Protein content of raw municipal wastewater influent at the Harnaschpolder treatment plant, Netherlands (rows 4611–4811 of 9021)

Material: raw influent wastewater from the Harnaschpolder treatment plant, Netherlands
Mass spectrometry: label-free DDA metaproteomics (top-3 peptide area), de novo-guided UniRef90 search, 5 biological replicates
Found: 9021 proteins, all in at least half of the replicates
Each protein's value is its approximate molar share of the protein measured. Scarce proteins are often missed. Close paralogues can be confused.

4611. Glutamate dehydrogenase (gdhA) from Aliarcobacter cibarius — 21 ppm
4612. PorT family protein (A0A374CGD5) — 21 ppm
4613. 50S ribosomal protein L18 (UniRef100_UPI00259E7BC1) — 21 ppm
4614. 50S ribosomal protein L18 (UniRef100_UPI0005A8D711) — 21 ppm
4615. S-layer homology domain-containing protein (UniRef90_UPI000750F434) — 21 ppm
4616. Formate acetyltransferase (A0A1H2TBG2) — 21 ppm
4617. Immunoglobulin kappa variable 1-6 (IGKV1-6) from Homo sapiens — 21 ppm
4618. Chaperonin GroEL (groL) from Paracidovorax wautersii — 20 ppm
4619. TIGR01841 family phasin (UniRef90_UPI00262520C5) — 20 ppm
4620. VWFD domain-containing protein (CIB84_003121) from Bambusicola thoracicus — 20 ppm
4621. L-arabinose isomerase (A0A1Q6FX97) — 20 ppm
4622. Acetoacetyl-CoA reductase PhbB1 (Tharo_1157) from Thauera aromatica — 20 ppm
4623. D-galactose/methyl-galactoside binding periplasmic protein MglB (Tola_2639) from Tolumonas auensis — 20 ppm
4624. hypothetical protein (UniRef90_UPI00232C3028) — 20 ppm
4625. SusC/RagA family TonB-linked outer membrane protein (UniRef90_UPI0013D08629) — 20 ppm
4626. biotin synthase (UniRef100_UPI000D01F791) — 20 ppm
4627. biotin synthase (UniRef100_UPI0021B3364D) — 20 ppm
4628. biotin synthase (UniRef100_UPI0010FDE6B0) — 20 ppm
4629. Biotin synthase (bioB) from Aliarcobacter cibarius — 20 ppm
4630. biotin synthase (UniRef100_UPI0008251A81) — 20 ppm
4631. biotin synthase (UniRef100_UPI0018DF53AD) — 20 ppm
4632. biotin synthase (UniRef100_UPI0021B4E8B9) — 20 ppm
4633. Biotin synthase (A0A494T0G0) — 20 ppm
4634. biotin synthase (UniRef100_UPI0021B4EBAD) — 20 ppm
4635. biotin synthase (UniRef100_UPI0021B48A70) — 20 ppm
4636. biotin synthase (UniRef100_UPI0021B298FC) — 20 ppm
4637. Glycosyl hydrolase family 13 catalytic domain-containing protein (A0A3D0NUZ0) — 20 ppm
4638. Glyceraldehyde-3-phosphate dehydrogenase (A0A9D5I9Q1) — 20 ppm
4639. Large ribosomal subunit protein uL4 (rplD) from Trichococcus ilyis — 20 ppm
4640. Hydroxylamine reductase (hcp) from Oliverpabstia intestinalis — 20 ppm
4641. Elongation factor Tu (tuf) from Hankyongella ginsenosidimutans — 20 ppm
4642. Trigger factor (tig_1) from Faecalibacterium prausnitzii — 20 ppm
4643. Leucine ABC transporter subunit substrate-binding protein LivK (I4MZT9) — 20 ppm
4644. Leucine-binding protein domain-containing protein (W6UYB8) — 20 ppm
4645. DNA-directed RNA polymerase subunit beta (rpoB) from Wujia chipingensis — 20 ppm
4646. Ferredoxin (Flavodoxin) oxidoreductase (nifJ) from Phocaeicola vulgatus — 20 ppm
4647. pyruvate:ferredoxin (flavodoxin) oxidoreductase (UniRef100_UPI00189740C9) — 20 ppm
4648. pyruvate:ferredoxin (flavodoxin) oxidoreductase (UniRef100_UPI00155E31D0) — 20 ppm
4649. Small ribosomal subunit protein bS6 (rpsF) from Rhodoferax sediminis — 20 ppm
4650. cell surface protein (UniRef100_UPI001F3928C7) — 20 ppm
4651. Cell surface protein (GAY12_16695) from Phocaeicola vulgatus — 20 ppm
4652. Cell surface protein (GAY17_01885) from Phocaeicola vulgatus — 20 ppm
4653. cell surface protein (UniRef100_UPI001C3890BF) — 20 ppm
4654. Cell surface protein (DW193_21250) from Phocaeicola vulgatus — 20 ppm
4655. cell surface protein (UniRef100_UPI001C38A191) — 20 ppm
4656. cell surface protein (UniRef100_UPI000E4B8909) — 20 ppm
4657. Chaperonin GroEL (groEL) from Agathobacter rectalis — 20 ppm
4658. Small ribosomal subunit protein uS3 (A0A927VMQ3) — 20 ppm
4659. Porin (JAJ28_001625) from Aeromonas hydrophila — 20 ppm
4660. Alpha-xylosidase (A0A353E4C4) — 20 ppm
4661. Large ribosomal subunit protein uL14 (rplN) from Paracidovorax avenae — 20 ppm, seen in 4 of 5
4662. Large ribosomal subunit protein uL14 (rplN) from Delftia acidovorans — 20 ppm, seen in 4 of 5
4663. Large ribosomal subunit protein uL14 (rplN) from Comamonas flocculans — 20 ppm, seen in 4 of 5
4664. (3S)-malyl-CoA thioesterase (AVENP_2536) from Arcobacter venerupis — 20 ppm
4665. Small ribosomal subunit protein bS18 (rpsR) from Aeromonas salmonicida — 20 ppm
4666. 30S ribosomal protein S18 (UniRef100_UPI00244D6C9A) — 20 ppm
4667. Formate acetyltransferase (pflB) from Jeotgalibaca dankookensis — 20 ppm
4668. Glyceraldehyde-3-phosphate dehydrogenase (gap) from Gottfriedia endophytica — 20 ppm
4669. Glyceraldehyde-3-phosphate dehydrogenase (A0A928PLZ8) — 20 ppm
4670. Glyceraldehyde-3-phosphate dehydrogenase (A0A0U1KM63) — 20 ppm
4671. porin (UniRef100_UPI00057B7168) — 20 ppm
4672. porin (UniRef100_UPI002B4A03D8) — 20 ppm
4673. porin (UniRef100_UPI001CC3D033) — 20 ppm
4674. BT_3928 family protein (UniRef100_UPI002AAC1D11) — 20 ppm
4675. BT_3928 family protein (UniRef90_UPI002AAC1D11) — 20 ppm
4676. Malate synthase G (glcB) from Acinetobacter gerneri — 20 ppm
4677. Elongation factor Tu (A0A2E9WNR2) — 20 ppm
4678. Alpha-2-macroglobulin (A0A0Q0X528) — 20 ppm, seen in 4 of 5
4679. G protein gamma domain-containing protein (EII33_09910) from Prevotella heparinolytica — 20 ppm
4680. Chromosome segregation protein SMC (GAP47_03985) from Bacteroides uniformis — 20 ppm
4681. Chromosome partition protein Smc (K8W02_08050) from Mediterranea massiliensis — 20 ppm
4682. hypothetical protein (UniRef90_UPI0025A39F92) — 20 ppm
4683. hypothetical protein (UniRef90_UPI0023D49BD7) — 20 ppm
4684. Transporter (A0A4R0XQE0) — 20 ppm
4685. galactokinase (galK_1) from Bacteroides caccae — 20 ppm
4686. TonB-dependent receptor (A0A9D9ZF40) — 20 ppm
4687. translational GTPase TypA (UniRef90_UPI00048AF75E) — 20 ppm
4688. Outer membrane protein OmpA-like peptidoglycan-associated protein (IP98_01488) from Flavobacterium cauense — 20 ppm, seen in 4 of 5
4689. Pilin (A0A9X3UZJ7) — 20 ppm
4690. Pilin (A0A349WBW0) — 20 ppm
4691. Flagellin (DW038_13650) from Agathobacter rectalis — 20 ppm
4692. Alpha-actinin-1 (ACTN1) from Homo sapiens — 20 ppm
4693. Alpha-actinin-1 (A0A8D0M7E5) — 20 ppm
4694. Small ribosomal subunit protein uS19 (rpsS) from Acinetobacter baylyi — 20 ppm
4695. Small ribosomal subunit protein uS11 (rpsK) from Aeromonas schubertii — 20 ppm
4696. Small ribosomal subunit protein uS11 (A0A1N6ZS25) — 20 ppm
4697. 30S ribosomal protein S11 (UniRef100_UPI000E306AB1) — 20 ppm
4698. Small ribosomal subunit protein uS11 (rpsK) from Oceanisphaera arctica — 20 ppm
4699. Small ribosomal subunit protein uS11 (rpsK) from Oceanimonas baumannii — 20 ppm
4700. Small ribosomal subunit protein uS11 (H2FZZ8) — 20 ppm
4701. Small ribosomal subunit protein uS11 (rpsK) from Zobellella denitrificans — 20 ppm
4702. Small ribosomal subunit protein uS11 (rpsK) from Tolumonas auensis — 20 ppm
4703. Small ribosomal subunit protein uS11 (A0A0W7TXP0) — 20 ppm
4704. 30S ribosomal protein S11 (UniRef100_UPI00166BD16C) — 20 ppm
4705. 30S ribosomal protein S11 (UniRef100_UPI00273DB335) — 20 ppm
4706. 30S ribosomal protein S11 (UniRef100_UPI00195C0257) — 20 ppm
4707. Nucleoside diphosphate kinase (ndk) from Poseidonibacter parvus — 20 ppm
4708. NAD(P)-dependent oxidoreductase (UniRef90_UPI0028AD4C26) — 20 ppm
4709. Large ribosomal subunit assembly factor BipA (typA) from Cloacibacterium normanense — 20 ppm
4710. ATP synthase subunit beta (A0A1V2M248) — 20 ppm
4711. L-rhamnose isomerase (rhaA) from Candidatus Bacteroides merdavium — 20 ppm
4712. single-stranded DNA-binding protein (UniRef90_UPI0018E00D52) — 20 ppm
4713. single-stranded DNA-binding protein (UniRef90_UPI001782434E) — 20 ppm
4714. single-stranded DNA-binding protein (UniRef90_UPI001917DF86) — 20 ppm
4715. single-stranded DNA-binding protein (UniRef90_UPI0028AC9725) — 20 ppm
4716. single-stranded DNA-binding protein (UniRef90_UPI0025991DA3) — 20 ppm
4717. Single-stranded DNA-binding protein (ssb) from Psychrobacter sanguinis — 20 ppm
4718. Single-stranded DNA-binding protein (A0A0Q9ZJ82) — 20 ppm
4719. Single-stranded DNA-binding protein (A0A2A2B430) — 20 ppm
4720. Single-stranded DNA-binding protein (A0A7U6QLX7) — 20 ppm
4721. single-stranded DNA-binding protein (UniRef90_UPI0003817A9F) — 20 ppm
4722. single-stranded DNA-binding protein (UniRef90_UPI00293D5CAF) — 20 ppm
4723. single-stranded DNA-binding protein (UniRef90_UPI002593F21D) — 20 ppm
4724. single-stranded DNA-binding protein (UniRef90_UPI0028A873D2) — 20 ppm
4725. single-stranded DNA-binding protein (UniRef90_UPI002579C7A0) — 20 ppm
4726. single-stranded DNA-binding protein (UniRef90_UPI002604C492) — 20 ppm
4727. single-stranded DNA-binding protein (UniRef90_UPI001917E302) — 20 ppm
4728. single-stranded DNA-binding protein (UniRef90_UPI0015FCF893) — 20 ppm
4729. Isocitrate lyase (AOC03_09715) from Psychrobacter urativorans — 20 ppm
4730. Chaperonin 60kDa (A0A1S6LR26) — 20 ppm
4731. phosphopyruvate hydratase (UniRef90_UPI002A836156) — 20 ppm, seen in 4 of 5
4732. Small ribosomal subunit protein uS8 (R5KD75) — 20 ppm
4733. citrate synthase (UniRef90_UPI0026346B32) — 20 ppm
4734. Cell surface protein (AcdelDRAFT_0724) from Acidovorax delafieldii — 20 ppm
4735. OmpA family protein (UniRef90_UPI000B7F08C6) — 20 ppm
4736. Malate dehydrogenase (A0A4D4JVN9) — 20 ppm
4737. Alkyl hydroperoxide reductase C (SAMN02745117_01866) from Lampropedia hyalina — 20 ppm
4738. porin (UniRef90_UPI00191AF8BA) — 20 ppm
4739. Elongation factor Tu (R7D6S5) — 20 ppm
4740. sulfate adenylyltransferase (cysN) from Candidatus Tachikawaea gelatinosa — 20 ppm
4741. sulfate adenylyltransferase subunit CysN (UniRef90_UPI0029F511FB) — 20 ppm
4742. Alpha/beta fold hydrolase (GHO27_26225) from Pseudomonas helleri — 20 ppm
4743. F0F1 ATP synthase subunit beta (UniRef90_UPI002091B254) — 20 ppm
4744. AM14 Fab Light Chain (UniRef90_UPI001CA46E57) — 20 ppm
4745. Glyceraldehyde-3-phosphate dehydrogenase (SAMN02745243_01902) from Hespellia stercorisuis — 20 ppm
4746. Succinate--CoA ligase (A0A2P8KF64) — 20 ppm
4747. Hydroxylamine reductase (hcp) from Malaciobacter halophilus — 20 ppm
4748. Transporter (A0A0Q8TNJ5) — 20 ppm
4749. Outer membrane protein TolC (FHR87_000624) from Azomonas macrocytogenes — 20 ppm
4750. porin (UniRef90_UPI001C46B897) — 19 ppm, seen in 3 of 5
4751. Large ribosomal subunit protein uL4 (rplD) from Alkanindiges hydrocarboniclasticus — 19 ppm
4752. DUF4214 domain-containing protein (UniRef90_UPI001EFC88C6) — 19 ppm
4753. Uncharacterized protein (ERS852569_03335) from Blautia obeum — 19 ppm
4754. 14-3-3 protein zeta/delta (YWHAZ) from Ovis aries — 19 ppm
4755. 14-3-3 protein zeta/delta (LOC102186674) from Capra hircus — 19 ppm
4756. 14-3-3 protein zeta/delta-like (UniRef90_UPI0023E8810C) — 19 ppm
4757. 14-3-3 protein zeta/delta (A0A4X1TQE7) — 19 ppm
4758. 14-3-3 protein zeta/delta-like (UniRef90_UPI0029526C2B) — 19 ppm
4759. 14-3-3 protein zeta/delta GGSGGS linker Serine/threonine-protein kinase STK11 (UniRef90_UPI0006AD09BC) — 19 ppm
4760. 14-3-3 protein zeta (YWHAZ) from Gallus gallus — 19 ppm
4761. 14-3-3 protein zeta/delta Nucleophosmin (UniRef90_UPI0021825B21) — 19 ppm
4762. 14-3-3 protein zeta/delta (UniRef90_UPI0009FB94C9) — 19 ppm
4763. 14-3-3 protein zeta/delta (JEQ12_019476) from Ovis aries — 19 ppm
4764. 14-3-3 protein zeta/delta (YWHAZ) from Homo sapiens — 19 ppm
4765. Biotin attachment protein (B0174_11905) from Arcobacter caeni — 19 ppm
4766. Pyruvate kinase (A0A930EAN3) — 19 ppm
4767. Glyceraldehyde-3-phosphate dehydrogenase (gap) from Paenibacillus macerans — 19 ppm
4768. YadA-like family protein (UniRef90_UPI0015FD4BB5) — 19 ppm
4769. Glutamate dehydrogenase (GCWU000342_00892) from Shuttleworthella satelles — 19 ppm
4770. Pyruvate phosphate dikinase (A0A9D5YIV7) — 19 ppm
4771. Acetoacetyl-CoA reductase (phaB) from Pararobbsia alpina — 19 ppm
4772. Putative porin (A0A2U0STC4) — 19 ppm
4773. Polyribonucleotide nucleotidyltransferase (pnp) from Zoogloea ramigera — 19 ppm
4774. Uncharacterized protein (A0A416VZF4) — 19 ppm
4775. Large ribosomal subunit protein bL9 (rplI) from Psychrobacter cryohalolentis — 19 ppm
4776. Elongation factor Tu (tuf) from Gracilibacillus boraciitolerans — 19 ppm
4777. Phosphoglycerate kinase (pgk) from Agathobacter rectalis — 19 ppm
4778. Large ribosomal subunit protein bL19 (rplS) from Carnobacterium maltaromaticum — 19 ppm
4779. Nitrous-oxide reductase (A0A5C7QU06) — 19 ppm
4780. phosphoenolpyruvate carboxykinase (ATP) (UniRef100_UPI0004E0F30B) — 19 ppm
4781. Sugar ABC transporter substrate-binding protein (C4N22_08920) from Faecalibacterium prausnitzii — 19 ppm
4782. Flagellin (RO1_19740) from Roseburia intestinalis — 19 ppm
4783. Flagellin (A0A416JDV1) — 19 ppm
4784. Polyribonucleotide nucleotidyltransferase (pnp) from Aliarcobacter cibarius — 19 ppm
4785. Tryptophanase (A0A6N9P8A1) — 19 ppm
4786. DNA-directed RNA polymerase subunit alpha (UniRef90_UPI0015544816) — 19 ppm
4787. hypothetical protein (UniRef90_UPI00156D61B0) — 19 ppm
4788. Aldehyde-alcohol dehydrogenase (Cphy_3925) from Lachnoclostridium phytofermentans — 19 ppm
4789. Keratin, type II cytoskeletal 2 oral (KRT76) from Homo sapiens — 19 ppm
4790. L-fucose isomerase (acsn021_04880) from Anaerocolumna cellulosilytica — 19 ppm
4791. Flagellin (A0A1H3Z020) — 19 ppm
4792. heat resistance protein YfdX1 (UniRef90_UPI000DD40D5F) — 19 ppm
4793. Phosphate-binding protein (A0A522ADA9) — 19 ppm
4794. flagellin (UniRef90_UPI002941D8CE) — 19 ppm
4795. formate--tetrahydrofolate ligase (FYJ57_15130) from Oliverpabstia intestinalis — 19 ppm
4796. GTP-binding protein (FYJ33_10480) from Inconstantimicrobium porci — 19 ppm
4797. Serine/threonine protein kinase (E5K04_16470) from Crenobacter intestini — 19 ppm
4798. pyruvate:ferredoxin (flavodoxin) oxidoreductase (UniRef90_UPI001CF90D2D) — 19 ppm
4799. SusC/RagA family TonB-linked outer membrane protein (DI487_04025) from Flavobacterium sediminis — 19 ppm
4800. Glyceraldehyde-3-phosphate dehydrogenase (A0A2D8UGG7) — 19 ppm
4801. Small ribosomal subunit protein uS7 (rpsG) from Halarcobacter anaerophilus — 19 ppm
4802. Elongation factor Tu (tuf) from Paramylibacter kogurei — 19 ppm
4803. Adenylosuccinate synthetase (A0A143XPB9) — 19 ppm
4804. Large ribosomal subunit protein uL13 (rplM) from Azotobacter vinelandii — 19 ppm
4805. Beta-ketoacyl-ACP reductase (A0A2T7T0S6) — 19 ppm
4806. ATP synthase subunit b 1 (atpF1) from Albidiferax ferrireducens — 19 ppm
4807. ATP synthase subunit b (atpF) from Curvibacter symbiont — 19 ppm
4808. ATP synthase subunit b (A0A7X9YD64) — 19 ppm
4809. ATP synthase subunit b (atpF) from Tibeticola sediminis — 19 ppm
4810. ATP synthase subunit b (atpF) from Corticibacter populi — 19 ppm
4811. ATP synthase subunit b (atpF) from Rhodoferax lacus — 19 ppm